**Mus musculus Sdccag8, Serologically defined colon cancer antigen 8 homolog**

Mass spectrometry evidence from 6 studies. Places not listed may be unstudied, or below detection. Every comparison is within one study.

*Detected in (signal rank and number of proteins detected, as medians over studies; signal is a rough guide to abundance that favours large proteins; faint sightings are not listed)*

- monocytic MDSCs; rank 740 of 1900 (1 study)
- naive CD4+ T cells; rank 3100 of 4500 (1 study)
- retina; rank 4900 of 7300 (1 study)
- CD8+ T cells; rank 5200 of 7700 (1 study)

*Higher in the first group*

- mouse C3H10T1/2 cells | Acly shRNA knockdown vs control | 2-fold (n=3)
- purified monocytic myeloid-derived suppressor cells differentiated ex vivo from bone marrow of C57BL/6 mice vs ex vivo differentiated bone marrow-derived myeloid cells of C57BL/6 mice cultured in B16F0-MCSF conditioned medium | monocytic MDSC vs TAM | 5.8-fold (n=3)
- sorted male germ cells from mouse testis | early diplotene vs late pachytene spermatocytes | 8.6-fold (n=3)